Os02g0815500 – Alcohol dehydrogenase class-3, Oryza sativa

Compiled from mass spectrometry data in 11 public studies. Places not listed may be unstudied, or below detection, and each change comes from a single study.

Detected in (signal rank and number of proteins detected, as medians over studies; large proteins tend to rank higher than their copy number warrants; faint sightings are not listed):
  seedling  #200 of 4200 (1 study)
  leaf  #350 of 6800 (6 studies, 270 to 1100)
  cultured cells  #230 of 1900 (1 study)
  seed  #410 of 6000 (1 study)
  leaf (Oryza sativa with Magnaporthe oryzae)  #280 of 2300 (1 study)
  shoot (Oryza sativa with Rhizoctonia solani)  #400 of 4300 (1 study)
  shoot  #500 of 4300 (1 study)
  anther  #530 of 1700 (1 study)

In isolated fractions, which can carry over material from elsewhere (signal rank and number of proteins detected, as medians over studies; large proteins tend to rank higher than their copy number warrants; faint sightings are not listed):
  mature grain, starch granules  #330 of 1200 (1 study)